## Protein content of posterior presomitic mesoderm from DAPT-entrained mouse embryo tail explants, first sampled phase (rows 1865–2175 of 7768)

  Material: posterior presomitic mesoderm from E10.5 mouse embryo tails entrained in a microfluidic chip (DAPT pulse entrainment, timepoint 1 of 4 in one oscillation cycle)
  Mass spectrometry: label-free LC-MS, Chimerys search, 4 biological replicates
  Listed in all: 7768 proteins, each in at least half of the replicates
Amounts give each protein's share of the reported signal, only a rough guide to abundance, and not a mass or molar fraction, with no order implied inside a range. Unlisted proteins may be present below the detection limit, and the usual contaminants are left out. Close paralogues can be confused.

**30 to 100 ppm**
  Aarsd1 Alanyl-tRNA editing protein Aarsd1
  Abcf3 ATP-binding cassette sub-family F member 3
  Abi1 Abl interactor 1
  Acadvl Very long-chain specific acyl-CoA dehydrogenase, mitochondrial
  Acbd3 Acyl-Coenzyme A binding domain containing 3, isoform CRA_b
  Acot2 Acyl-coenzyme A thioesterase 2, mitochondrial
  Acp6 Lysophosphatidic acid phosphatase type 6
  Acsl3 Fatty acid CoA ligase Acsl3
  Acy1 Aminoacylase-1
  Adpgk ADP-dependent glucokinase
  Afg3l2 Mitochondrial inner membrane m-AAA protease component AFG3L2
  Aip AH receptor-interacting protein
  Akr1b8 Aldose reductase-related protein 2
  Alad Delta-aminolevulinic acid dehydratase
  Alg2 Alpha-1,3/1,6-mannosyltransferase ALG2
  Anapc5 Anaphase-promoting complex subunit 5
  Anapc7 Anaphase-promoting complex subunit 7
  Anln Anillin
  Anxa7 Annexin A7
  Ap1b1 AP-1 complex subunit beta-1
  Arf5 ADP-ribosylation factor 5
  Arfgef1 Brefeldin A-inhibited guanine nucleotide-exchange protein 1
  Arfip1 Arfaptin-1
  Arhgap5 Rho GTPase-activating protein 5
  Arhgef7 Rho guanine nucleotide exchange factor 7
  Arid2 AT-rich interactive domain-containing protein 2
  Armc1 Armadillo repeat-containing protein 1
  Armc6 Armadillo repeat-containing protein 6
  Atad2 ATPase family AAA domain-containing protein 2
  Atl2 Atlastin-2
  Atp5mf ATP synthase F(0) complex subunit f, mitochondrial
  Bag1 BAG family molecular chaperone regulator 1
  Bcam Basal cell adhesion molecule
  Bccip BRCA2 and CDKN1A-interacting protein
  Bckdha 2-oxoisovalerate dehydrogenase subunit alpha, mitochondrial
  Bcl2l13 Bcl-2-like protein 13
  Bdh1 D-beta-hydroxybutyrate dehydrogenase, mitochondrial
  Bms1 MKIAA0187 protein
  Bptf Bromodomain PHD finger transcription factor
  Brd3 Bromodomain-containing protein 3
  Ca14 Carbonic anhydrase 14
  Camk2g Putative uncharacterized protein
  Camsap1 Calmodulin-regulated spectrin-associated protein 1
  Capn1 Calpain-1 catalytic subunit
  Capns1 Calpain small subunit 1
  Ccdc25 Coiled-coil domain-containing protein 25
  Ccdc6 Coiled-coil domain-containing protein 6
  Cdkn2aip CDKN2A-interacting protein
  Cebpz CCAAT/enhancer-binding protein zeta
  Chchd3 MICOS complex subunit Mic19
  Chd2 Chromodomain-helicase-DNA-binding protein 2
  Chmp1a Charged multivesicular body protein 1a
  Chst14 Carbohydrate sulfotransferase 14
  Cisd2 CDGSH iron-sulfur domain-containing protein 2
  Clip1 CAP-Gly domain-containing linker protein 1
  Cmpk1 UMP-CMP kinase
  Cmtr1 Cap-specific mRNA (nucleoside-2'-O-)-methyltransferase 1
  Cnn2 Calponin-2
  Cnpy4 Protein canopy homolog 4
  Cog2 Conserved oligomeric Golgi complex subunit 2
  Cops7a COP9 signalosome complex subunit 7a
  Cops8 COP9 signalosome complex subunit 8
  Coro7 Coronin-7
  Cox7a2 Cytochrome c oxidase subunit 7A2, mitochondrial
  Cpsf4 Cleavage and polyadenylation specific factor 4 isoform 1
  Creld2 Protein disulfide isomerase Creld2
  Crmp1 Dihydropyrimidinase-related protein 1
  Csnk1a1 Casein kinase I isoform alpha
  Cstb Cystatin-B
  Cstf2 Cleavage stimulation factor subunit 2
  Ctdp1 Putative uncharacterized protein
  Ctsa Carboxypeptidase
  Ctsz Cathepsin Z
  Cttnbp2nl CTTNBP2 N-terminal-like protein
  Cyb5b Putative uncharacterized protein
  Dap3 28S ribosomal protein S29, mitochondrial
  Dcaf7 DDB1- and CUL4-associated factor 7
  Dchs1 Protocadherin-16
  Ddt D-dopachrome decarboxylase
  Ddx54 Putative uncharacterized protein
  Denr Density-regulated protein
  Dhx37 DEAH (Asp-Glu-Ala-His) box polypeptide 37
  Dlg5 Disks large homolog 5
  Dmap1 DNA methyltransferase 1-associated protein 1
  Dnph1 5-hydroxymethyl-dUMP N-hydrolase
  Edc3 Enhancer of mRNA-decapping protein 3
  Eif2b4 Translation initiation factor eIF-2B subunit delta
  Emc1 C230096C10Rik protein
  Emc2 MKIAA0103 protein
  Ensa Alpha-endosulfine
  Eogt EGF domain-specific O-linked N-acetylglucosamine transferase
  Ep400 E1A-binding protein p400
  Ercc6l DNA excision repair protein ERCC-6-like
  Ergic1 MKIAA1181 protein
  Exosc1 Exosome complex component CSL4
  Exosc7 Exosome complex exonuclease RRP42
  Exosc8 MKIAA4013 protein
  Ezh2 MKIAA4065 protein
  Faf1 FAS-associated factor 1
  FAM120A Constitutive coactivator of PPAR-gamma-like protein 1
  Fam50a Protein FAM50A
  Fbxw8 F-box/WD repeat-containing protein 8
  Fkbp8 Peptidyl-prolyl cis-trans isomerase FKBP8
  Foxc1 Forkhead box protein C1
  Frg1 Protein FRG1
  Fstl1 Follistatin-related protein 1
  Galnt7 N-acetylgalactosaminyltransferase 7
  Gar1 H/ACA ribonucleoprotein complex subunit
  Gatd3 Glutamine amidotransferase-like class 1 domain-containing protein 3, mitochondrial
  Gfpt1 Glutamine--fructose-6-phosphate aminotransferase [isomerizing] 1
  Gigyf2 GRB10-interacting GYF protein 2
  Git1 ARF GTPase-activating protein GIT1
  Gldc Glycine dehydrogenase (decarboxylating), mitochondrial
  Gnl1 Guanine nucleotide-binding protein-like 1
  Gpc4 Glypican-4
  Gpd2 Glycerol-3-phosphate dehydrogenase, mitochondrial
  Gpx4 Glutathione peroxidase
  Grsf1 G-rich sequence factor 1
  Grwd1 Glutamate-rich WD repeat-containing protein 1
  Gtf2b General transcription factor IIB
  Gtf3c5 General transcription factor 3C polypeptide 5
  Gtpbp1 GTP-binding protein 1
  Hexim1 Protein HEXIM1
  Hgs Hepatocyte growth factor-regulated tyrosine kinase substrate
  Hmox2 Heme oxygenase 2
  Hspbp1 Hsp70-binding protein 1
  Igbp1 Immunoglobulin-binding protein 1
  Ints7 Integrator complex subunit 7
  Ints9 Integrator complex subunit 9
  Ipo11 Importin-11
  Isoc1 Isochorismatase domain-containing protein 1
  Itgb5 Integrin beta
  Itsn1 Intersectin-1
  Kif22 Kinesin-like protein KIF22
  Klhdc4 Kelch domain containing 4, isoform CRA_a
  Knop1 Lysine-rich nucleolar protein 1
  Kpna1 Importin subunit alpha-5
  Lamp2 Lysosomal membrane glycoprotein 2, isoform CRA_a
  Lcp1 Putative uncharacterized protein
  Leo1 RNA polymerase-associated protein LEO1
  Llgl1 Lethal(2) giant larvae protein homolog 1
  Lrrfip1 Leucine-rich repeat flightless-interacting protein 1
  Lsg1 Large subunit GTPase 1 homolog
  Lxn Latexin
  Lztfl1 Leucine zipper transcription factor-like protein 1
  M6pr Cation-dependent mannose-6-phosphate receptor
  Magi1 Membrane-associated guanylate kinase, WW and PDZ domain-containing protein 1
  Map1lc3b Microtubule-associated protein 1 light chain 3 beta
  Map2k6 Dual specificity mitogen-activated protein kinase kinase 6
  Map3k4 Mitogen-activated protein kinase kinase kinase 4
  Map7d1 MAP7 domain-containing protein 1
  Mapk8 Mitogen-activated protein kinase
  mCG_120563 MCG120563, isoform CRA_a
  Memo1 Protein MEMO1
  Mepce 7SK snRNA methylphosphate capping enzyme
  Mfap1b Microfibrillar-associated protein 1B
  Mix23 Protein MIX23
  Mlh1 DNA mismatch repair protein Mlh1
  Mob1b MOB kinase activator 1B
  Mphosph10 U3 small nucleolar ribonucleoprotein protein MPP10
  Mrps22 Small ribosomal subunit protein mS22
  Mrps23 Small ribosomal subunit protein mS23
  Msto1 Protein misato homolog 1
  Mtch2 Mitochondrial carrier homolog 2
  Mtcl2 Microtubule cross-linking factor 2
  Myo5a Unconventional myosin-Va
  Naxd ATP-dependent (S)-NAD(P)H-hydrate dehydratase
  Ncln BOS complex subunit NCLN
  Ncor2 Nuclear receptor corepressor 2
  Ndc80 Kinetochore protein NDC80 homolog
  Ndufa13 NADH dehydrogenase [ubiquinone] 1 alpha subcomplex subunit 13
  Ndufa6 NADH dehydrogenase [ubiquinone] 1 alpha subcomplex subunit 6
  Ndufb4 Ndufb4 protein
  Ndufs5 NADH dehydrogenase [ubiquinone] iron-sulfur protein 5
  Nhp2 H/ACA ribonucleoprotein complex subunit 2
  Nkrf NF-kappa-B-repressing factor
  Nln Neurolysin, mitochondrial
  Noc2l Nucleolar complex protein 2 homolog
  Nol9 Polynucleotide 5'-hydroxyl-kinase NOL9
  Nop10 H/ACA ribonucleoprotein complex subunit 3
  Nploc4 Nuclear protein localization protein 4 homolog
  Nras Nras protein
  Nsd1 Histone-lysine N-methyltransferase
  Nt5c3b 7-methylguanosine phosphate-specific 5'-nucleotidase
  Nufip2 FMR1-interacting protein NUFIP2
  Nup37 Nucleoporin Nup37
  Nup62 Putative uncharacterized protein
  Nup88 Nuclear pore complex protein Nup88
  Nxt1 NTF2-related export protein 1
  Ociad1 OCIA domain-containing protein 1
  Ogdhl Ogdhl protein
  Osgep Probable tRNA N6-adenosine threonylcarbamoyltransferase
  Pak1 Serine/threonine-protein kinase PAK 1
  Pbk Lymphokine-activated killer T-cell-originated protein kinase
  Pcnt Pericentrin
  Pcyox1 Putative uncharacterized protein
  Pdcd6 Programmed cell death protein 6
  Pdlim1 PDZ and LIM domain protein 1
  Pdlim7 PDZ and LIM domain protein 7
  Pfdn4 Prefoldin subunit 4
  Pfkm ATP-dependent 6-phosphofructokinase, muscle type
  Phpt1 14 kDa phosphohistidine phosphatase
  Pla2g7 Platelet-activating factor acetylhydrolase
  Plcb3 1-phosphatidylinositol 4,5-bisphosphate phosphodiesterase beta-3
  Poglut1 Protein O-glucosyltransferase 1
  Pola1 DNA polymerase alpha catalytic subunit
  Pola2 DNA polymerase alpha subunit B
  Polr1a DNA-directed RNA polymerase I subunit RPA1
  Polr2h DNA-directed RNA polymerases I, II, and III subunit RPABC3
  Pop1 Processing of 1, ribonuclease P/MRP family, (S. cerevisiae)
  Ppfia1 Liprin-alpha 1
  Ppfibp1 Putative uncharacterized protein
  Ppip5k2 Inositol hexakisphosphate and diphosphoinositol-pentakisphosphate kinase 2
  Ppm1b Ppm1b protein
  Ppp4r1 Serine/threonine-protein phosphatase 4 regulatory subunit 1
  Prkaca cAMP-dependent protein kinase catalytic subunit alpha
  Prpf38a Pre-mRNA-splicing factor 38A
  Prpf38b Pre-mRNA-splicing factor 38B
  Ptbp3 Polypyrimidine tract-binding protein 3
  Ptk2 Focal adhesion kinase 1
  Ptprf Receptor-type tyrosine-protein phosphatase F
  Ptrh2 Peptidyl-tRNA hydrolase 2, mitochondrial
  Pus10 tRNA pseudouridine synthase Pus10
  Pym1 Partner of Y14 and mago
  Qdpr Dihydropteridine reductase
  Rab10 Putative uncharacterized protein
  Rabgap1 Rab GTPase-activating protein 1
  Rap1b Putative uncharacterized protein
  Rbbp5 Retinoblastoma-binding protein 5
  Rbm12b2 RNA-binding protein 12B-B
  Rbm19 Probable RNA-binding protein 19
  Rbmx RNA-binding motif protein, X chromosome
  Rexo4 RNA exonuclease 4
  Rnaseh2b Ribonuclease H2 subunit B
  Rpf2 Ribosome production factor 2 homolog
  Rsu1 Ras suppressor protein 1
  Saal1 Protein SAAL1
  Safb2 Scaffold attachment factor B2
  Samm50 Sorting and assembly machinery component 50 homolog
  Sap130 Histone deacetylase complex subunit SAP130
  Scfd1 Sec1 family domain-containing protein 1
  Scpep1 Retinoid-inducible serine carboxypeptidase
  Sec16a Protein transport protein Sec16A
  Sec22b Vesicle-trafficking protein SEC22b
  Selenbp1 Methanethiol oxidase
  Senp3 Sentrin-specific protease 3
  Septin8 Septin-8
  Setd2 Histone-lysine N-methyltransferase SETD2
  Sh3bgrl3 SH3 domain-binding glutamic acid-rich-like protein 3
  Sh3bp1 SH3 domain-binding protein 1
  Sh3glb1 Endophilin-B1
  Sirt1 Sir2alpha
  Slc12a7 Solute carrier family 12 member 7
  Slc4a1ap Solute carrier family 4 (anion exchanger), member 1, adaptor protein
  Sms Spermine synthase
  Snap23 Synaptosomal-associated protein
  Snrpc U1 small nuclear ribonucleoprotein C
  Snx3 Putative uncharacterized protein
  Sod2 Superoxide dismutase
  Spin1 Spindlin-1
  Src Proto-oncogene tyrosine-protein kinase Src
  Srp9 Signal recognition particle 9 kDa protein
  Srpk1 SRSF protein kinase 1
  Srpra Signal recognition particle receptor subunit alpha
  Ssu72 RNA polymerase II subunit A C-terminal domain phosphatase SSU72
  Strn Striatin
  Stt3b Dolichyl-diphosphooligosaccharide--protein glycosyltransferase subunit STT3B
  Sulf2 MKIAA1247 protein
  Surf6 Putative uncharacterized protein
  Suz12 Polycomb protein Suz12
  Tbcd Tubulin-specific chaperone D
  Tbxt T-box transcription factor T
  Tdrd3 Tudor domain-containing protein 3
  Tes Putative uncharacterized protein
  Thoc6 THO complex subunit 6 homolog
  Timm8a1 Mitochondrial import inner membrane translocase subunit Tim8 A
  Tiprl TIP41-like protein
  Tlk2 Serine/threonine-protein kinase tousled-like 2
  Tm9sf2 Transmembrane 9 superfamily member 2
  Tmed2 Transmembrane emp24 domain-containing protein 2
  Tmsb4x Thymosin beta-4
  Top3b DNA topoisomerase 3-beta-1
  Topbp1 DNA topoisomerase 2-binding protein 1
  Trappc8 Trafficking protein particle complex 8
  Trip13 Pachytene checkpoint protein 2 homolog
  Trir Telomerase RNA component interacting RNase
  Tsr1 Pre-rRNA-processing protein TSR1 homolog
  Tubgcp2 Gamma-tubulin complex component
  Twf2 Twinfilin-2
  Txndc9 Thioredoxin domain-containing protein 9
  Ube2q1 Ubiquitin-conjugating enzyme E2 Q1
  Ubl5 Ubiquitin-like protein 5
  Ubqln4 Ubiquilin-4
  Ubxn1 UBX domain-containing protein 1
  Ugdh UDP-glucose 6-dehydrogenase
  Usp39 Ubiquitin carboxyl-terminal hydrolase 39
  Utp15 U3 small nucleolar RNA-associated protein 15 homolog
  Utrn Utrophin
  Wasl Wiskott-Aldrich syndrome-like (Human)
  Wdr33 pre-mRNA 3' end processing protein WDR33
  Wdr74 WD repeat-containing protein 74
  Wdr75 WD repeat-containing protein 75
  Wnk1 Serine/threonine-protein kinase WNK1
  Ykt6 Synaptobrevin homolog YKT6
  Ythdf1 YTH domain family 1, isoform CRA_a
  Yy1 Transcriptional repressor protein YY1
  Zc3h14 Zinc finger CCCH domain-containing protein 14
  Zc3h7b Zinc finger CCCH type-containing 7B
  Zmat2 Zinc finger matrin-type protein 2
  Znf462 Zinc finger protein 462
  Znf512 Zinc finger protein 512